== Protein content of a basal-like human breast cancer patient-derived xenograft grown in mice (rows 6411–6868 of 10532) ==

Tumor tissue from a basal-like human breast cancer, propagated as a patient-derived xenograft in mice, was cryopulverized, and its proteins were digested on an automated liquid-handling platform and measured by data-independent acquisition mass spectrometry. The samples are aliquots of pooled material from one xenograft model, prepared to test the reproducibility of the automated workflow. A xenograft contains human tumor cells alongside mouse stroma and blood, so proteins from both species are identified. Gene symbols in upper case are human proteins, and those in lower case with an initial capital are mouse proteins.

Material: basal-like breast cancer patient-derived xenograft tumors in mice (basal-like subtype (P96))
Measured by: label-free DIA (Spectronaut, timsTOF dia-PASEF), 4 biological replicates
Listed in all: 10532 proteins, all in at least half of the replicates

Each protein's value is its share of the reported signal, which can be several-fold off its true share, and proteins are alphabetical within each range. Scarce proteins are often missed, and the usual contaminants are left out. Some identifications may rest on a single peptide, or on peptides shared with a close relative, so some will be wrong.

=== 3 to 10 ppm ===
gene	protein name	matched species
AARD	Alanine- and arginine-rich domain-containing protein	Homo sapiens
Aarsd1	Alanyl-tRNA editing protein Aarsd1	Mus musculus
ABCA3	Phospholipid-transporting ATPase ABCA3	Homo sapiens
ABI3BP	Target of Nesh-SH3	Homo sapiens
ABL1	Tyrosine-protein kinase ABL1	Homo sapiens
ACOT4	Peroxisomal succinyl-coenzyme A thioesterase	Homo sapiens
ACTR8	Actin-related protein 8	Homo sapiens
Acyp2	Acylphosphatase-2	Mus musculus
ADIRF	Adipogenesis regulatory factor	Homo sapiens
Adissp	Adipose-secreted signaling protein	Mus musculus
Adk	Adenosine kinase	Mus musculus
AGAP3	Arf-GAP with GTPase, ANK repeat and PH domain-containing protein 3	Homo sapiens
AGPAT2	1-acyl-sn-glycerol-3-phosphate acyltransferase beta	Homo sapiens
Aimp1	Aminoacyl tRNA synthase complex-interacting multifunctional protein 1	Mus musculus
Akap10	A-kinase anchor protein 10, mitochondrial	Mus musculus
Akap12	A-kinase anchor protein 12	Mus musculus
Akr7a2	Aflatoxin B1 aldehyde reductase member 2	Mus musculus
ALAS1	5-aminolevulinate synthase, non-specific, mitochondrial	Homo sapiens
ALDH1A3	Retinaldehyde dehydrogenase 3	Homo sapiens
AMMECR1L	AMMECR1-like protein	Homo sapiens
Amy1	Alpha-amylase 1	Mus musculus
Angptl2	Angiopoietin-related protein 2	Mus musculus
ANGPTL4	Angiopoietin-related protein 4	Homo sapiens
ANKLE2	Ankyrin repeat and LEM domain-containing protein 2	Homo sapiens
Anp32b	Acidic leucine-rich nuclear phosphoprotein 32 family member B	Mus musculus
Anxa8	Annexin A8	Mus musculus
Ap2a1	AP-2 complex subunit alpha-1	Mus musculus
Ap3b1	AP-3 complex subunit beta-1	Mus musculus
Apool	MICOS complex subunit Mic27	Mus musculus
Appl2	DCC-interacting protein 13-beta	Mus musculus
APTX	Aprataxin	Homo sapiens
Arap1	Arf-GAP with Rho-GAP domain, ANK repeat and PH domain-containing protein 1	Mus musculus
ARHGAP26	Rho GTPase-activating protein 26	Homo sapiens
Arhgef1	Rho guanine nucleotide exchange factor 1	Mus musculus
ARHGEF18	Rho guanine nucleotide exchange factor 18	Homo sapiens
Arl6ip5	PRA1 family protein 3	Mus musculus
ARL6IP6	ADP-ribosylation factor-like protein 6-interacting protein 6	Homo sapiens
ARLN	Sarcoplasmic/endoplasmic reticulum calcium ATPase regulator ARLN	Homo sapiens
Arpc3	Actin-related protein 2/3 complex subunit 3	Mus musculus
ASAP1	Arf-GAP with SH3 domain, ANK repeat and PH domain-containing protein 1	Homo sapiens
ATF6	Cyclic AMP-dependent transcription factor ATF-6 alpha	Homo sapiens
ATR	Serine/threonine-protein kinase ATR	Homo sapiens
AURKAIP1	Small ribosomal subunit protein mS38	Homo sapiens
B3GNT2	N-acetyllactosaminide beta-1,3-N-acetylglucosaminyltransferase 2	Homo sapiens
BBX	HMG box transcription factor BBX	Homo sapiens
BET1L	BET1-like protein	Homo sapiens
BLOC1S3	Biogenesis of lysosome-related organelles complex 1 subunit 3	Homo sapiens
Bola1	BolA-like protein 1	Mus musculus
Bola2	BolA-like protein 2	Mus musculus
BPGM	Bisphosphoglycerate mutase	Homo sapiens
BRWD1	Bromodomain and WD repeat-containing protein 1	Homo sapiens
BSDC1	BSD domain-containing protein 1	Homo sapiens
BTBD2	BTB/POZ domain-containing protein 2	Homo sapiens
BTRC	F-box/WD repeat-containing protein 1A	Homo sapiens
C1qtnf5	Complement C1q tumor necrosis factor-related protein 5	Mus musculus
C1rb/C1ra	Complement C1r-B subcomponent	Mus musculus
C2CD2L	Phospholipid transfer protein C2CD2L	Homo sapiens
C2orf49	Ashwin	Homo sapiens
C2orf69	Mitochondrial protein C2orf69	Homo sapiens
C2orf76	UPF0538 protein C2orf76	Homo sapiens
C6orf89	Bombesin receptor-activated protein C6orf89	Homo sapiens
C9orf78	Splicing factor C9orf78	Homo sapiens
CAAP1	Caspase activity and apoptosis inhibitor 1	Homo sapiens
CACTIN	Splicing factor Cactin	Homo sapiens
CAMKK2	Calcium/calmodulin-dependent protein kinase kinase 2	Homo sapiens
Capns1	Calpain small subunit 1	Mus musculus
CARD19	Caspase recruitment domain-containing protein 19	Homo sapiens
Casp1	Caspase-1	Mus musculus
CBX4	E3 SUMO-protein ligase CBX4	Homo sapiens
CCDC186	Coiled-coil domain-containing protein 186	Homo sapiens
CCDC88A	Girdin	Homo sapiens
Ccdc90b	Coiled-coil domain-containing protein 90B, mitochondrial	Mus musculus
CCNH	Cyclin-H	Homo sapiens
CCNYL1	Cyclin-Y-like protein 1	Homo sapiens
CDC42BPA	Serine/threonine-protein kinase MRCK alpha	Homo sapiens
CEP131	Centrosomal protein of 131 kDa	Homo sapiens
CEP192	Centrosomal protein of 192 kDa	Homo sapiens
Chlsn	Cholesin	Mus musculus
CHML	Rab proteins geranylgeranyltransferase component A 2	Homo sapiens
CINP	Cyclin-dependent kinase 2-interacting protein	Homo sapiens
CLN5	Bis(monoacylglycero)phosphate synthase CLN5	Homo sapiens
CLN6	Ceroid-lipofuscinosis neuronal protein 6	Homo sapiens
COL14A1	Collagen alpha-1(XIV) chain	Homo sapiens
COL6A6	Collagen alpha-6(VI) chain	Homo sapiens
COMMD8	COMM domain-containing protein 8	Homo sapiens
Copb2	Coatomer subunit beta'	Mus musculus
Cox5b	Cytochrome c oxidase subunit 5B, mitochondrial	Mus musculus
COX7C	Cytochrome c oxidase subunit 7C, mitochondrial	Homo sapiens
Cpt2	Carnitine O-palmitoyltransferase 2, mitochondrial	Mus musculus
CPTP	Ceramide-1-phosphate transfer protein	Homo sapiens
Creld2	Protein disulfide isomerase Creld2	Mus musculus
CRTC3	CREB-regulated transcription coactivator 3	Homo sapiens
CSAD	Cysteine sulfinic acid decarboxylase	Homo sapiens
CSPG4	Chondroitin sulfate proteoglycan 4	Homo sapiens
Cst3	Cystatin-C	Mus musculus
CTBS	Di-N-acetylchitobiase	Homo sapiens
CTDNEP1	CTD nuclear envelope phosphatase 1	Homo sapiens
CTDSPL2	CTD small phosphatase-like protein 2	Homo sapiens
CTIF	CBP80/20-dependent translation initiation factor	Homo sapiens
Ctps1	CTP synthase 1	Mus musculus
CTSL	Procathepsin L	Homo sapiens
Ctsl	Procathepsin L	Mus musculus
CUSTOS	Protein CUSTOS	Homo sapiens
CXADR	Coxsackievirus and adenovirus receptor	Homo sapiens
CXorf38	Uncharacterized protein CXorf38	Homo sapiens
CYBRD1	Plasma membrane ascorbate-dependent reductase CYBRD1	Homo sapiens
DCLK2	Serine/threonine-protein kinase DCLK2	Homo sapiens
DDR1	Epithelial discoidin domain-containing receptor 1	Homo sapiens
Ddx21	Nucleolar RNA helicase 2	Mus musculus
Ddx46	Probable ATP-dependent RNA helicase DDX46	Mus musculus
DDX55	ATP-dependent RNA helicase DDX55	Homo sapiens
DHX37	Probable ATP-dependent RNA helicase DHX37	Homo sapiens
DIPK2A	Divergent protein kinase domain 2A	Homo sapiens
DIS3L	DIS3-like exonuclease 1	Homo sapiens
DIS3L2	DIS3-like exonuclease 2	Homo sapiens
Dkc1	H/ACA ribonucleoprotein complex subunit DKC1	Mus musculus
DLG5	Disks large homolog 5	Homo sapiens
DMAC2L	ATP synthase subunit s, mitochondrial	Homo sapiens
DMTN	Dematin	Homo sapiens
Dnajb4	DnaJ homolog subfamily B member 4	Mus musculus
Dnajc3	DnaJ homolog subfamily C member 3	Mus musculus
Dnm2	Dynamin-2	Mus musculus
DOCK2	Dedicator of cytokinesis protein 2	Homo sapiens
DPP8	Dipeptidyl peptidase 8	Homo sapiens
Drg2	Developmentally-regulated GTP-binding protein 2	Mus musculus
DSCC1	Sister chromatid cohesion protein DCC1	Homo sapiens
DSN1	Kinetochore-associated protein DSN1 homolog	Homo sapiens
Dst	Dystonin	Mus musculus
DTX3L	E3 ubiquitin-protein ligase DTX3L	Homo sapiens
DUS1L	tRNA-dihydrouridine(16/17) synthase [NAD(P)(+)]-like	Homo sapiens
DVL1	Segment polarity protein dishevelled homolog DVL-1	Homo sapiens
Dync1i2	Cytoplasmic dynein 1 intermediate chain 2	Mus musculus
Dync1li2	Cytoplasmic dynein 1 light intermediate chain 2	Mus musculus
EEF1AKMT2	EEF1A lysine methyltransferase 2	Homo sapiens
EEF1AKMT4	EEF1A lysine methyltransferase 4	Homo sapiens
EEIG1	Early estrogen-induced gene 1 protein	Homo sapiens
Eif3c	Eukaryotic translation initiation factor 3 subunit C	Mus musculus
Eif3f	Eukaryotic translation initiation factor 3 subunit F	Mus musculus
Eif4g2	Eukaryotic translation initiation factor 4 gamma 2	Mus musculus
Eif5	Eukaryotic translation initiation factor 5	Mus musculus
Elavl1	ELAV-like protein 1	Mus musculus
ELMO2	Engulfment and cell motility protein 2	Homo sapiens
ELOA	Elongin-A	Homo sapiens
Enah	Protein enabled homolog	Mus musculus
Eogt	EGF domain-specific O-linked N-acetylglucosamine transferase	Mus musculus
ERCC1	DNA excision repair protein ERCC-1	Homo sapiens
EVL	Ena/VASP-like protein	Homo sapiens
Ezr	Ezrin	Mus musculus
FAM111B	Serine protease FAM111B	Homo sapiens
FAM83D	Protein FAM83D	Homo sapiens
FGD4	FYVE, RhoGEF and PH domain-containing protein 4	Homo sapiens
Fgf1	Fibroblast growth factor 1	Mus musculus
FGFR1OP2	FGFR1 oncogene partner 2	Homo sapiens
FIBP	Acidic fibroblast growth factor intracellular-binding protein	Homo sapiens
Fkbp3	Peptidyl-prolyl cis-trans isomerase FKBP3	Mus musculus
Flii	Protein flightless-1 homolog	Mus musculus
Fmnl1	Formin-like protein 1	Mus musculus
GAMT	Guanidinoacetate N-methyltransferase	Homo sapiens
Gatd1	Glutamine amidotransferase-like class 1 domain-containing protein 1	Mus musculus
Gdi1	Rab GDP dissociation inhibitor alpha	Mus musculus
GFOD1	Glucose-fructose oxidoreductase domain-containing protein 1	Homo sapiens
GGT6	Glutathione hydrolase 6	Homo sapiens
Glud1	Glutamate dehydrogenase 1, mitochondrial	Mus musculus
GMEB1	Glucocorticoid modulatory element-binding protein 1	Homo sapiens
GMIP	GEM-interacting protein	Homo sapiens
GNA12	Guanine nucleotide-binding protein subunit alpha-12	Homo sapiens
Gnai3	Guanine nucleotide-binding protein G(i) subunit alpha-3	Mus musculus
Gns	N-acetylglucosamine-6-sulfatase	Mus musculus
GPNMB	Transmembrane glycoprotein NMB	Homo sapiens
GPR180	Integral membrane protein GPR180	Homo sapiens
Grhl1	Grainyhead-like protein 1 homolog	Mus musculus
Gstm5	Glutathione S-transferase Mu 5	Mus musculus
GTPBP3	5-taurinomethyluridine-[tRNA] synthase subunit GTPB3, mitochondrial	Homo sapiens
GUF1	Translation factor GUF1, mitochondrial	Homo sapiens
HAUS2	HAUS augmin-like complex subunit 2	Homo sapiens
HDAC5	Histone deacetylase 5	Homo sapiens
HDAC7	Histone deacetylase 7	Homo sapiens
HDAC8	Histone deacetylase 8	Homo sapiens
HECTD3	E3 ubiquitin-protein ligase HECTD3	Homo sapiens
HERC1	Probable E3 ubiquitin-protein ligase HERC1	Homo sapiens
HIRIP3	HIRA-interacting protein 3	Homo sapiens
Hnrnpf	Heterogeneous nuclear ribonucleoprotein F	Mus musculus
Hnrnpul1	Heterogeneous nuclear ribonucleoprotein U-like protein 1	Mus musculus
HSPA12A	Heat shock 70 kDa protein 12A	Homo sapiens
Hspa1l	Heat shock 70 kDa protein 1-like	Mus musculus
Hspa9	Stress-70 protein, mitochondrial	Mus musculus
Hspb7	Heat shock protein beta-7	Mus musculus
HUS1	Checkpoint protein HUS1	Homo sapiens
Icam1	Intercellular adhesion molecule 1	Mus musculus
IDNK	Probable gluconokinase	Homo sapiens
IDUA	Alpha-L-iduronidase	Homo sapiens
IFI44	Interferon-induced protein 44	Homo sapiens
IFRD2	Interferon-related developmental regulator 2	Homo sapiens
IFT20	Intraflagellar transport protein 20 homolog	Homo sapiens
IGSF9	Protein turtle homolog A	Homo sapiens
Ikbip	Inhibitor of nuclear factor kappa-B kinase-interacting protein	Mus musculus
IL18	Interleukin-18	Homo sapiens
ILRUN	Protein ILRUN	Homo sapiens
IMMP1L	Mitochondrial inner membrane protease subunit 1	Homo sapiens
INPP5B	Type II inositol 1,4,5-trisphosphate 5-phosphatase	Homo sapiens
INSR	Insulin receptor	Homo sapiens
IP6K1	Inositol hexakisphosphate kinase 1	Homo sapiens
Itga1	Integrin alpha-1	Mus musculus
Itga2b	Integrin alpha-IIb	Mus musculus
ITPKC	Inositol-trisphosphate 3-kinase C	Homo sapiens
ITPR2	Inositol 1,4,5-trisphosphate-gated calcium channel ITPR2	Homo sapiens
Iws1	Protein IWS1 homolog	Mus musculus
KBTBD4	Kelch repeat and BTB domain-containing protein 4	Homo sapiens
KCMF1	E3 ubiquitin-protein ligase KCMF1	Homo sapiens
Kcnab2	Voltage-gated potassium channel subunit beta-2	Mus musculus
KCTD3	BTB/POZ domain-containing protein KCTD3	Homo sapiens
KIAA2013	Uncharacterized protein KIAA2013	Homo sapiens
KIF7	Kinesin-like protein KIF7	Homo sapiens
KLHL22	Kelch-like protein 22	Homo sapiens
Lamb2	Laminin subunit beta-2	Mus musculus
Lamtor5	Ragulator complex protein LAMTOR5	Mus musculus
LARGE2	Xylosyl- and glucuronyltransferase LARGE2	Homo sapiens
Lcn2	Neutrophil gelatinase-associated lipocalin	Mus musculus
Ldb3	LIM domain-binding protein 3	Mus musculus
Lipa	Lysosomal acid lipase/cholesteryl ester hydrolase	Mus musculus
LIPA	Lysosomal acid lipase/cholesteryl ester hydrolase	Homo sapiens
Lipe	Hormone-sensitive lipase	Mus musculus
Lmcd1	LIM and cysteine-rich domains protein 1	Mus musculus
Lox	Protein-lysine 6-oxidase	Mus musculus
LRRC8D	Volume-regulated anion channel subunit LRRC8D	Homo sapiens
LSP1	Lymphocyte-specific protein 1	Homo sapiens
LUZP1	Leucine zipper protein 1	Homo sapiens
Luzp1	Leucine zipper protein 1	Mus musculus
LY75	Lymphocyte antigen 75	Homo sapiens
Lzic	Protein LZIC	Mus musculus
Lztfl1	Leucine zipper transcription factor-like protein 1	Mus musculus
M6pr	Cation-dependent mannose-6-phosphate receptor	Mus musculus
MALSU1	Mitochondrial assembly of ribosomal large subunit protein 1	Homo sapiens
Map1b	Microtubule-associated protein 1B	Mus musculus
MAP3K2	Mitogen-activated protein kinase kinase kinase 2	Homo sapiens
MAP3K20	Mitogen-activated protein kinase kinase kinase 20	Homo sapiens
MBD4	Methyl-CpG-binding domain protein 4	Homo sapiens
Mcfd2	Multiple coagulation factor deficiency protein 2 homolog	Mus musculus
Mcm5	DNA replication licensing factor MCM5	Mus musculus
Mcm7	DNA replication licensing factor MCM7	Mus musculus
MED26	Mediator of RNA polymerase II transcription subunit 26	Homo sapiens
MGA	MAX gene-associated protein	Homo sapiens
Mgp	Matrix Gla protein	Mus musculus
Mgu	Uroporphyrinogen-III synthase	Homo sapiens
MIS12	Protein MIS12 homolog	Homo sapiens
MMADHC	Cobalamin trafficking protein CblD	Homo sapiens
Mogs	Mannosyl-oligosaccharide glucosidase	Mus musculus
MON1B	Vacuolar fusion protein MON1 homolog B	Homo sapiens
MRPL33	Large ribosomal subunit protein bL33m	Homo sapiens
MRPL57	Large ribosomal subunit protein mL63	Homo sapiens
MRS2	Magnesium transporter MRS2 homolog, mitochondrial	Homo sapiens
MT-ND5	NADH-ubiquinone oxidoreductase chain 5	Homo sapiens
MTMR3	Phosphatidylinositol-3,5-bisphosphate 3-phosphatase MTMR3	Homo sapiens
MTRR	Methionine synthase reductase	Homo sapiens
MYO10	Unconventional myosin-X	Homo sapiens
Myo18a	Unconventional myosin-XVIIIa	Mus musculus
MYO1F	Unconventional myosin-If	Homo sapiens
Nampt	Nicotinamide phosphoribosyltransferase	Mus musculus
Ncam1	Neural cell adhesion molecule 1	Mus musculus
NCAPH2	Condensin-2 complex subunit H2	Homo sapiens
NCBP2AS2	Protein NCBP2AS2	Homo sapiens
NCEH1	Neutral cholesterol ester hydrolase 1	Homo sapiens
Nceh1	Neutral cholesterol ester hydrolase 1	Mus musculus
Ncf1	Neutrophil cytosol factor 1	Mus musculus
Ndufc2	NADH dehydrogenase [ubiquinone] 1 subunit C2	Mus musculus
Ndufv2	NADH dehydrogenase [ubiquinone] flavoprotein 2, mitochondrial	Mus musculus
NDUFV3	NADH dehydrogenase [ubiquinone] flavoprotein 3, mitochondrial	Homo sapiens
Nefl	Neurofilament light polypeptide	Mus musculus
Nhlrc2	NHL repeat-containing protein 2	Mus musculus
NKAPD1	Uncharacterized protein NKAPD1	Homo sapiens
NME2P1	Putative nucleoside diphosphate kinase	Homo sapiens
Nmi	N-myc-interactor	Mus musculus
NOL4L	Nucleolar protein 4-like	Homo sapiens
NOL8	Nucleolar protein 8	Homo sapiens
NPRL3	GATOR1 complex protein NPRL3	Homo sapiens
Nrp1	Neuropilin-1	Mus musculus
NT5C3B	7-methylguanosine phosphate-specific 5'-nucleotidase	Homo sapiens
Nxf1	Nuclear RNA export factor 1	Mus musculus
Oas1a	2'-5'-oligoadenylate synthase 1A	Mus musculus
OPTN	Optineurin	Homo sapiens
Pald1	Paladin	Mus musculus
PAN2	PAN2-PAN3 deadenylation complex catalytic subunit PAN2	Homo sapiens
Papss1	Bifunctional 3'-phosphoadenosine 5'-phosphosulfate synthase 1	Mus musculus
PAQR3	Progestin and adipoQ receptor family member 3	Homo sapiens
PARL	Presenilin-associated rhomboid-like protein, mitochondrial	Homo sapiens
Parp9	Protein mono-ADP-ribosyltransferase PARP9	Mus musculus
Pbxip1	Pre-B-cell leukemia transcription factor-interacting protein 1	Mus musculus
Pccb	Propionyl-CoA carboxylase beta chain, mitochondrial	Mus musculus
PCMTD2	Protein-L-isoaspartate O-methyltransferase domain-containing protein 2	Homo sapiens
Pcnp	PEST proteolytic signal-containing nuclear protein	Mus musculus
PCNT	Pericentrin	Homo sapiens
PDCD2	Programmed cell death protein 2	Homo sapiens
PDCL	Phosducin-like protein	Homo sapiens
Pdgfrl	Platelet-derived growth factor receptor-like protein	Mus musculus
PDLIM2	PDZ and LIM domain protein 2	Homo sapiens
PDZD2	PDZ domain-containing protein 2	Homo sapiens
PEX11B	Peroxisomal membrane protein 11B	Homo sapiens
PGGHG	Protein-glucosylgalactosylhydroxylysine glucosidase	Homo sapiens
PHACTR4	Phosphatase and actin regulator 4	Homo sapiens
PHAF1	Phagosome assembly factor 1	Homo sapiens
PHF10	PHD finger protein 10	Homo sapiens
PHF2	Lysine-specific demethylase PHF2	Homo sapiens
Phf21a	PHD finger protein 21A	Mus musculus
Phgdh	D-3-phosphoglycerate dehydrogenase	Mus musculus
PHYKPL	5-phosphohydroxy-L-lysine phospho-lyase	Homo sapiens
PIK3CB	Phosphatidylinositol 4,5-bisphosphate 3-kinase catalytic subunit beta isoform	Homo sapiens
PISD	Phosphatidylserine decarboxylase proenzyme, mitochondrial	Homo sapiens
Plbd2	Putative phospholipase B-like 2	Mus musculus
PLCH1	1-phosphatidylinositol 4,5-bisphosphate phosphodiesterase eta-1	Homo sapiens
Pld4	5'-3' exonuclease PLD4	Mus musculus
Plekho2	Pleckstrin homology domain-containing family O member 2	Mus musculus
Plin4	Perilipin-4	Mus musculus
Plxnb2	Plexin-B2	Mus musculus
PM20D2	Xaa-Arg dipeptidase	Homo sapiens
Pml	Protein PML	Mus musculus
POLE2	DNA polymerase epsilon subunit 2	Homo sapiens
POLR2M	DNA-directed RNA polymerase II subunit GRINL1A, isoforms 4/5	Homo sapiens
Pon2	Serum paraoxonase/arylesterase 2	Mus musculus
PPP2R2D	Serine/threonine-protein phosphatase 2A 55 kDa regulatory subunit B delta isoform	Homo sapiens
Ppp6r1	Serine/threonine-protein phosphatase 6 regulatory subunit 1	Mus musculus
PRKRIP1	PRKR-interacting protein 1	Homo sapiens
PRMT7	Protein arginine N-methyltransferase 7	Homo sapiens
PRR12	Proline-rich protein 12	Homo sapiens
Prrc2a	Protein PRRC2A	Mus musculus
Prune2	Protein prune homolog 2	Mus musculus
Prxl2b	Prostamide/prostaglandin F synthase	Mus musculus
Psmb9	Proteasome subunit beta type-9	Mus musculus
PSTPIP2	Proline-serine-threonine phosphatase-interacting protein 2	Homo sapiens
PTGES	Prostaglandin E synthase	Homo sapiens
PTPRJ	Receptor-type tyrosine-protein phosphatase eta	Homo sapiens
PUS7L	Pseudouridylate synthase PUS7L	Homo sapiens
Pycard	Apoptosis-associated speck-like protein containing a CARD	Mus musculus
PYDC1	Pyrin domain-containing protein 1	Homo sapiens
QSER1	Glutamine and serine-rich protein 1	Homo sapiens
QSOX2	Sulfhydryl oxidase 2	Homo sapiens
Rabep2	Rab GTPase-binding effector protein 2	Mus musculus
RAI1	Retinoic acid-induced protein 1	Homo sapiens
RANGRF	Ran guanine nucleotide release factor	Homo sapiens
RAPGEF6	Rap guanine nucleotide exchange factor 6	Homo sapiens
Rbsn	Rabenosyn-5	Mus musculus
RCAN1	Calcipressin-1	Homo sapiens
Rcc2	Protein RCC2	Mus musculus
RCHY1	RING finger and CHY zinc finger domain-containing protein 1	Homo sapiens
RFK	Riboflavin kinase	Homo sapiens
RGP1	RAB6A-GEF complex partner protein 2	Homo sapiens
RGS3	Regulator of G-protein signaling 3	Homo sapiens
RHOBTB1	Rho-related BTB domain-containing protein 1	Homo sapiens
Rigi	Antiviral innate immune response receptor RIG-I	Mus musculus
Rnaset2a/Rnaset2b	Ribonuclease T2-A	Mus musculus
RNF123	E3 ubiquitin-protein ligase RNF123	Homo sapiens
Rnf213	E3 ubiquitin-protein ligase RNF213	Mus musculus
RP2	Protein XRP2	Homo sapiens
Rpl21	Large ribosomal subunit protein eL21	Mus musculus
Rpl29	Large ribosomal subunit protein eL29	Mus musculus
Rpl4	Large ribosomal subunit protein uL4	Mus musculus
Rpp30	Ribonuclease P protein subunit p30	Mus musculus
Rps21	Small ribosomal subunit protein eS21	Mus musculus
RTN2	Reticulon-2	Homo sapiens
RUNDC1	RUN domain-containing protein 1	Homo sapiens
RUSC1	AP-4 complex accessory subunit RUSC1	Homo sapiens
SCAF1	Splicing factor, arginine/serine-rich 19	Homo sapiens
Scamp2	Secretory carrier-associated membrane protein 2	Mus musculus
SDHC	Succinate dehydrogenase cytochrome b560 subunit, mitochondrial	Homo sapiens
SEC11C	Signal peptidase complex catalytic subunit SEC11C	Homo sapiens
Sfxn1	Sideroflexin-1	Mus musculus
SFXN4	Sideroflexin-4	Homo sapiens
SGTB	Small glutamine-rich tetratricopeptide repeat-containing protein beta	Homo sapiens
SH3BP5L	SH3 domain-binding protein 5-like	Homo sapiens
SH3PXD2A	SH3 and PX domain-containing protein 2A	Homo sapiens
SHB	SH2 domain-containing adapter protein B	Homo sapiens
SIKE1	Suppressor of IKBKE 1	Homo sapiens
Sirt2	NAD-dependent protein deacetylase sirtuin-2	Mus musculus
SLC25A19	Mitochondrial thiamine pyrophosphate carrier	Homo sapiens
SLC25A32	Solute carrier family 25 member 32	Homo sapiens
SLC30A5	Proton-coupled zinc antiporter SLC30A5	Homo sapiens
SLC35A4	SLC35A4 upstream open reading frame protein	Homo sapiens
SLC37A4	Glucose-6-phosphate exchanger SLC37A4	Homo sapiens
SLC39A6	Zinc transporter ZIP6	Homo sapiens
SLC7A1	High affinity cationic amino acid transporter 1	Homo sapiens
SMG5	Nonsense-mediated mRNA decay factor SMG5	Homo sapiens
SMPD1	Sphingomyelin phosphodiesterase	Homo sapiens
SNX15	Sorting nexin-15	Homo sapiens
SNX21	Sorting nexin-21	Homo sapiens
SNX33	Sorting nexin-33	Homo sapiens
Snx4	Sorting nexin-4	Mus musculus
Snx7	Sorting nexin-7	Mus musculus
SOAT1	Sterol O-acyltransferase 1	Homo sapiens
SOX8	Transcription factor SOX-8	Homo sapiens
Sparcl1	SPARC-like protein 1	Mus musculus
SPC25	Kinetochore protein Spc25	Homo sapiens
Specc1	Cytospin-B	Mus musculus
Spp1	Osteopontin	Mus musculus
STK10	Serine/threonine-protein kinase 10	Homo sapiens
Ston1	Stonin-1	Mus musculus
SULT1A1	Sulfotransferase 1A1	Homo sapiens
Sun2	SUN domain-containing protein 2	Mus musculus
SUPT7L	STAGA complex 65 subunit gamma	Homo sapiens
SURF6	Surfeit locus protein 6	Homo sapiens
SYNM	Synemin	Homo sapiens
SZRD1	SUZ RNA-binding domain-containing	Homo sapiens
TAB2	TGF-beta-activated kinase 1 and MAP3K7-binding protein 2	Homo sapiens
TACC1	Transforming acidic coiled-coil-containing protein 1	Homo sapiens
TANC1	Protein TANC1	Homo sapiens
TAOK2	Serine/threonine-protein kinase TAO2	Homo sapiens
TAX1BP1	Tax1-binding protein 1	Homo sapiens
TBC1D1	TBC1 domain family member 1	Homo sapiens
TBC1D22B	TBC1 domain family member 22B	Homo sapiens
Tbc1d8b	TBC1 domain family member 8B	Mus musculus
Tbcc	Tubulin-specific chaperone C	Mus musculus
TECTA	Alpha-tectorin	Homo sapiens
TERF2	Telomeric repeat-binding factor 2	Homo sapiens
TIGD2	Tigger transposable element-derived protein 2	Homo sapiens
TIMELESS	Protein timeless homolog	Homo sapiens
TMEM131	Transmembrane protein 131	Homo sapiens
TMEM179B	Transmembrane protein 179B	Homo sapiens
TNIP1	TNFAIP3-interacting protein 1	Homo sapiens
TNXB	Tenascin-X	Homo sapiens
Tpr	Nucleoprotein TPR	Mus musculus
TRIM11	E3 ubiquitin-protein ligase TRIM11	Homo sapiens
Trim32	E3 ubiquitin-protein ligase TRIM32	Mus musculus
TRIM38	E3 ubiquitin-protein ligase TRIM38	Homo sapiens
TRMU	Mitochondrial tRNA-specific 2-thiouridylase 1	Homo sapiens
TSC1	Hamartin	Homo sapiens
TSEN54	tRNA-splicing endonuclease subunit Sen54	Homo sapiens
TTC33	Tetratricopeptide repeat protein 33	Homo sapiens
TTL	Tubulin--tyrosine ligase	Homo sapiens
TTYH3	Protein tweety homolog 3	Homo sapiens
TUBGCP6	Gamma-tubulin complex component 6	Homo sapiens
TUSC1	Tumor suppressor candidate gene 1 protein	Homo sapiens
TVP23B	Golgi apparatus membrane protein TVP23 homolog B	Homo sapiens
Uba2	SUMO-activating enzyme subunit 2	Mus musculus
UCK1	Uridine-cytidine kinase 1	Homo sapiens
Ufl1	E3 UFM1-protein ligase 1	Mus musculus
USP25	Ubiquitin carboxyl-terminal hydrolase 25	Homo sapiens
Vapa	Vesicle-associated membrane protein-associated protein A	Mus musculus
Vav1	Proto-oncogene vav	Mus musculus
VEZT	Vezatin	Homo sapiens
VPS13B	Intermembrane lipid transfer protein VPS13B	Homo sapiens
VPS13D	Intermembrane lipid transfer protein VPS13D	Homo sapiens
Vps36	Vacuolar protein-sorting-associated protein 36	Mus musculus
Vps4b	Vacuolar protein sorting-associated protein 4B	Mus musculus
VPS54	Vacuolar protein sorting-associated protein 54	Homo sapiens
WBP4	WW domain-binding protein 4	Homo sapiens
WDR20	WD repeat-containing protein 20	Homo sapiens
WDR41	WD repeat-containing protein 41	Homo sapiens
WRN	Bifunctional 3'-5' exonuclease/ATP-dependent helicase WRN	Homo sapiens
ZC2HC1A	Zinc finger C2HC domain-containing protein 1A	Homo sapiens
ZFAND1	AN1-type zinc finger protein 1	Homo sapiens
ZFP91	E3 ubiquitin-protein ligase ZFP91	Homo sapiens
ZHX2	Zinc fingers and homeoboxes protein 2	Homo sapiens
ZHX3	Zinc fingers and homeoboxes protein 3	Homo sapiens
ZMIZ1	Zinc finger MIZ domain-containing protein 1	Homo sapiens
ZNF280D	Zinc finger protein 280D	Homo sapiens
ZNF346	Zinc finger protein 346	Homo sapiens
ZNF384	Zinc finger protein 384	Homo sapiens
ZNF592	Zinc finger protein 592	Homo sapiens
ZNF609	Zinc finger protein 609	Homo sapiens
ZXDC	Zinc finger protein ZXDC	Homo sapiens